## Calf articular cartilage explant secretome: impact injury plus TNFα/IL-6/sIL-6R versus untreated

Calf knee cartilage explants were given a single compressive impact injury and then cultured with TNFα, IL-6 and soluble IL-6 receptor. This combination models post-traumatic osteoarthritis, in which mechanical damage and joint inflammation occur together. Medium from days 4 to 20 was compared with that of untreated explants.

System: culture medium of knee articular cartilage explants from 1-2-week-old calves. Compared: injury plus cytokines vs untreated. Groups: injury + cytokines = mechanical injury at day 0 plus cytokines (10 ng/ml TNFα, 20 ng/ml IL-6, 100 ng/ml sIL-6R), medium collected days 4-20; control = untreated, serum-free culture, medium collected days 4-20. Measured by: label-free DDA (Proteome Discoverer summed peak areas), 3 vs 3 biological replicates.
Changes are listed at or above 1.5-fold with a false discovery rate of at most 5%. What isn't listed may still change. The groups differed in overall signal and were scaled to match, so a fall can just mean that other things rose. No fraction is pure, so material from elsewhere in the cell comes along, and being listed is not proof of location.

Of 469 proteins compared, 129 were higher and 110 lower in “injury + cytokines” than in “control”.

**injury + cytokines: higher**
gene	protein	factor
M-SAA3.2	Serum amyloid A protein	1700×
ECM1	ECM1 protein	220×
ORM1	Alpha-1-acid glycoprotein	150×
LOC100848085	Matrix metalloproteinase	150×
SAA3	Serum amyloid A-3 protein	140×
C1R	Complement component 1, r subcomponent	120×
INHBA	Inhibin beta A chain	74×
CD14	Monocyte differentiation antigen CD14	67×
CDA	Cytidine deaminase	63×
MMP9	Matrix metalloproteinase	56×
CFB	Complement factor B	51×
SDC4	Syndecan	40×
CHI3L1	Chitinase-3-like protein 1	39×
PENK	Proenkephalin-A	34×
MMP13	Matrix metalloproteinase	33×
CCL5	C-C motif chemokine 5	29×
VCAM1	Vascular cell adhesion molecule-1 7D variant	29×
GDF6	Growth/differentiation factor 6	24×
LTBP1	Uncharacterized protein	24×
APOD	Apolipoprotein D	23×
SOD2	Superoxide dismutase [Mn], mitochondrial	19×
MMP3	Matrix metalloproteinase	18×
HIST2H2AB	Histone H2A	15×
NUMA1	Uncharacterized protein	15×
ALDH2	Aldehyde dehydrogenase, mitochondrial	14×
C1S	Complement C1s subcomponent	13×
CCDC80	CCDC80 protein	11×
SERPINE1	Plasminogen activator inhibitor 1	11×
LTBP2	Latent-transforming growth factor beta-binding protein 2	11×
ATP5A1	ATP synthase subunit alpha	10×
OLFML3	Olfactomedin-like protein 3	10×
LMNB2	Uncharacterized protein	8.9×
SERPING1	Uncharacterized protein	8.8×
BMP1	Metalloendopeptidase	8.5×
SF3B2	Splicing factor 3b subunit 2	8.5×
S100A2	Protein S100-A2	8.5×
CD44	CD44 antigen	8.4×
FBN2	Fibrillin 2	8.4×
COPB2	Coatomer subunit beta'	8.4×
H1-3	Histone H1.3	8.2×
CAPG	Macrophage-capping protein	7.7×
THBS2	Thrombospondin-2	6.3×
OAT	Ornithine aminotransferase, mitochondrial	6.1×
IGFBP3	Insulin-like growth factor-binding protein 3	5.8×
LAMC1	Laminin subunit gamma 1	5.7×
COL6A2	Collagen type VI alpha 2 chain	5.7×
H2AZ1	Histone H2A.Z	5.7×
MARCKS	Myristoylated alanine-rich C-kinase substrate	5.5×
LMNB1	Uncharacterized protein	5.4×
VASN	Uncharacterized protein	5.3×
HIST1H2AC	Histone H2A	4.9×
TNFRSF11B	Tumor necrosis factor receptor superfamily member 11B	4.7×
HIST1H2AJ	Histone H2A	4.4×
ADAMTSL4	ADAMTS like 4	4.2×
TNFRSF6B	TNF receptor superfamily member 6b	4.1×
EEF1D	Elongation factor 1-delta	4×
NOV	Nephroblastoma overexpressed	3.7×
FLNC	Filamin C	3.7×
KHSRP	KH-type splicing regulatory protein	3.5×
HMGB1	High mobility group protein B1	3.5×
SAFB	Uncharacterized protein	3.4×
LMNA	Lamin A/C	3.3×
TNC	Tenascin C	3.2×
LGALS3	Galectin	3.1×
SEMA3C	Semaphorin-3C	3.1×
HSPE1	10 kDa heat shock protein, mitochondrial	3.1×
NPC2	NPC intracellular cholesterol transporter 2	3.1×
LUM	Lumican	3×
PLAUR	Urokinase plasminogen activator surface receptor	3×
HAPLN3	Hyaluronan and proteoglycan link protein 3	3×
COL6A1	Collagen type VI alpha 1 chain	2.9×
TUBB4B	Tubulin beta-4B chain	2.9×
PNP	Purine nucleoside phosphorylase	2.9×
IGFBP5	Insulin-like growth factor-binding protein 5	2.9×
B2M	Beta-2-microglobulin	2.9×
LOC531990	Histone H3	2.9×
CKAP4	Cytoskeleton associated protein 4	2.8×
TGFB2	Transforming growth factor beta-2 proprotein	2.7×
HIST1H2BM	Histone H2B	2.7×
FN1	Embryo-specific fibronectin 1 transcript variant	2.6×
C3	Complement C3	2.6×
NT5E	5'-nucleotidase	2.6×
LCN2	Lipocalin 2	2.6×
RBMX	RNA-binding motif protein, X chromosome	2.6×
PLEC	Plectin	2.6×
HNRNPA3	Uncharacterized protein	2.5×
E1B9F6	Elongation factor 1-alpha	2.5×
MATN3	Matrilin 3	2.5×
EFEMP1	EGF-containing fibulin-like extracellular matrix protein 1	2.4×
ANXA8	Annexin A8	2.4×
SCUBE3	Signal peptide, CUB domain and EGF like domain containing 3	2.4×
S100A4	Protein S100-A4	2.4×
EEF1G	Elongation factor 1-gamma	2.4×
MYL6	Myosin light polypeptide 6	2.3×
TMA7	Translation machinery-associated protein 7	2.3×
LOC100337407	Histone H4	2.3×
LGALS1	Galectin-1	2.2×
ANXA2	Annexin A2	2.1×
FBN1	Fibrillin-1	2.1×
MATN2	Uncharacterized protein	2×
DAG1	Dystroglycan	2×
HSPA8	Heat shock cognate 71 kDa protein	2×
FLNB	Filamin B	2×
COL6A3	Collagen type VI alpha 3 chain	2×
CFI	Complement factor I	2×
SERPINH1	Serpin H1	2×
YBX1	Nuclease-sensitive element-binding protein 1	2×
PGD	6-phosphogluconate dehydrogenase, decarboxylating	2×
ADH5	Alcohol dehydrogenase class-3	1.9×
MAN1A1	alpha-1,2-Mannosidase	1.9×
ACAN	Aggrecan core protein	1.8×
TPM3	Tropomyosin alpha-3 chain	1.8×
SPP1	Osteopontin	1.8×
IDH1	Isocitrate dehydrogenase	1.7×
RCN1	Reticulocalbin 1	1.7×
ANXA1	Annexin	1.6×
RRBP1	Ribosome binding protein 1	1.6×
CD9	CD9 antigen	1.6×
GAPDH	Glyceraldehyde-3-phosphate dehydrogenase	1.5×
COL15A1	Collagen type XV alpha 1 chain	1.5×
PDIA3	Protein disulfide-isomerase	1.5×
C1QC	C1QC protein	1.5×

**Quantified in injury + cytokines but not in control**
gene	protein	replicates_detected
HSPD1	60 kDa heat shock protein, mitochondrial	3/3
CTSH	Pro-cathepsin H	3/3
DKK3	DKK3 protein	3/3
CP	Uncharacterized protein	3/3
MYH9	Uncharacterized protein	3/3
MT1A	Metallothionein-1A	3/3
SAA1	Serum amyloid A protein	3/3

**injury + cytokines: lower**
gene_name	name	factor
CHRDL2	Chordin-like 2	330×
SCG5	Secretogranin V	16×
IGFBP4	Insulin-like growth factor-binding protein 4	12×
EGFR	Receptor protein-tyrosine kinase	11×
RDX	Radixin	11×
CRISPLD1	CRISPLD1 protein	9.8×
EDIL3	EGF like repeats and discoidin domains 3	9.6×
NUDC	Nuclear migration protein nudC	8.5×
ERO1A	ERO1-like protein alpha	8.5×
CNMD	Leukocyte cell-derived chemotaxin 1	7.9×
CDON	Cell adhesion associated, oncogene regulated	7.4×
CGREF1	Cell growth regulator with EF-hand domain 1	5.9×
SULF2	Sulfatase 2	5.9×
COL9A3	Collagen type IX alpha 3 chain	5.7×
PROS1	Vitamin K-dependent protein S	4.9×
ELN	Elastin	4.9×
IGFBP7	Insulin like growth factor binding protein 7	4.6×
RAD23B	UV excision repair protein RAD23 homolog B	4.6×
SPOCK1	SPARC (osteonectin), cwcv and kazal like domains proteoglycan 1	4.4×
GPC1	Glypican-1	4.2×
IGF2	Insulin-like growth factor 2	4.2×
THBS3	Thrombospondin 3	4.2×
LANCL1	Glutathione S-transferase LANCL1	4.1×
ABI3BP	ABI family, member 3 (NESH) binding protein	4×
SRPX2	Sushi repeat-containing protein SRPX2	4×
SUSD5	Sushi domain containing 5	3.8×
COL9A1	Collagen type IX alpha 1 chain	3.7×
CLSTN1	Calsyntenin 1	3.6×
LOX	LOX protein	3.5×
AEBP1	AE binding protein 1	3.5×
SCRG1	SCRG1 protein	3.4×
C1QTNF3	C1QTNF3 protein	3.4×
GREM1	Gremlin	3.3×
APOE	Apolipoprotein E	3.3×
FUBP1	Uncharacterized protein	3.1×
NAGA	Alpha-N-acetylgalactosaminidase	3×
SMOC1	SPARC related modular calcium binding 1	3×
P4HA2	Prolyl 4-hydroxylase subunit alpha 2	2.9×
COL2A1	Collagen alpha-1(II) chain	2.9×
PLXDC2	Plexin domain containing 2	2.9×
F1N3L5	Uncharacterized protein	2.8×
LTBP3	Latent transforming growth factor beta binding protein 3	2.8×
PCOLCE2	Procollagen C-endopeptidase enhancer 2	2.8×
COL9A2	Collagen type IX alpha 2 chain	2.8×
MFGE8	Lactadherin	2.8×
SPARC	SPARC	2.7×
TMSB4X	Uncharacterized protein	2.7×
GDI1	Rab GDP dissociation inhibitor alpha	2.7×
GALNT2	Polypeptide N-acetylgalactosaminyltransferase	2.6×
EIF4A2	Eukaryotic initiation factor 4A-II	2.6×
ALDOC	Fructose-bisphosphate aldolase	2.5×
HDGF	Hepatoma-derived growth factor	2.5×
MGP	Matrix Gla protein	2.5×
XYLT1	Xylosyltransferase 1	2.4×
SPON1	Spondin-1	2.4×
CYTL1	Cytokine like 1	2.4×
GSTM2	Uncharacterized protein	2.3×
PLOD1	Procollagen-lysine,2-oxoglutarate 5-dioxygenase 1	2.3×
COL16A1	Collagen type XVI alpha 1 chain	2.3×
DDX39B	Spliceosome RNA helicase DDX39B	2.3×
HTRA1	Serine protease HTRA1	2.3×
MIA	Melanoma-derived growth regulatory protein	2.3×
PRG4	Proteoglycan 4	2.2×
CHST11	Carbohydrate sulfotransferase	2.2×
S100A1	Protein S100	2.2×
GSN	Gelsolin	2.2×
STC2	Stanniocalcin 2	2.2×
ME1	Malic enzyme	2.2×
MMP2	Matrix metalloproteinase	2.2×
VEGFA	Vascular endothelial growth factor A	2.2×
NUCB2	Nucleobindin 2	2.1×
FABP5	Fatty acid-binding protein 5	2.1×
SERPINB1	Leukocyte elastase inhibitor	2.1×
AKR1A1	Aldo-keto reductase family 1 member A1	2.1×
EIF5A	Eukaryotic translation initiation factor 5A-1	2.1×
UBA1	Ubiquitin-like modifier-activating enzyme 1	2×
PRDX6	Peroxiredoxin-6	2×
AK1	Adenylate kinase isoenzyme 1	2×
DPYSL2	Dihydropyrimidinase-related protein 2	2×
GAS6	Growth arrest specific 6	2×
PEBP1	Phosphatidylethanolamine-binding protein 1	2×
RPLP0	60S acidic ribosomal protein P0	1.9×
DDAH1	N(G),N(G)-dimethylarginine dimethylaminohydrolase 1	1.9×
CLEC11A	C-type lectin domain containing 11A	1.9×
NUCKS1	Nuclear ubiquitous casein and cyclin-dependent kinase substrate 1	1.9×
NUCB1	Nucleobindin-1	1.9×
FBLN7	Fibulin 7	1.9×
ERP29	Endoplasmic reticulum resident protein 29	1.9×
CTHRC1	Collagen triple helix repeat containing 1	1.9×
SOD3	Superoxide dismutase	1.9×
PXYLP1	2-phosphoxylose phosphatase 1	1.9×
UBE2N	Ubiquitin-conjugating enzyme E2 N	1.8×
PDGFRL	Platelet-derived growth factor receptor-like protein	1.8×
TALDO1	Transaldolase	1.8×
LOC504773	Regakine-1	1.8×
GDI2	Rab GDP dissociation inhibitor beta	1.8×
PARK7	Parkinson disease protein 7 homolog	1.8×
ADM	Pro-adrenomedullin	1.7×
PGM3	Phosphoacetylglucosamine mutase	1.7×
LAMA4	Uncharacterized protein	1.6×
PGLYRP1	Peptidoglycan recognition protein 1	1.6×
SRSF1	Serine/arginine-rich splicing factor 1	1.6×
GANAB	Glucosidase II alpha subunit	1.6×
PDIA4	Protein disulfide-isomerase A4	1.6×
MFAP2	Microfibrillar-associated protein 2	1.6×
RPS27A	Ubiquitin-ribosomal protein eS31 fusion protein	1.6×
COL1A1	Collagen alpha-1(I) chain	1.5×
LOXL2	Lysyl oxidase homolog 2	1.5×
MDH1	Malate dehydrogenase, cytoplasmic	1.5×
YWHAG	14-3-3 protein gamma	1.5×

The response resembles cytokine treatment alone: serum amyloid A, complement factors, CD14, CHI3L1 and several matrix metalloproteinases rise sharply. Activin A (INHBA) and proenkephalin, which also respond to injury, increase more steeply here. Chordin-like 2, IGFBP4, type IX collagen and chondromodulin fall.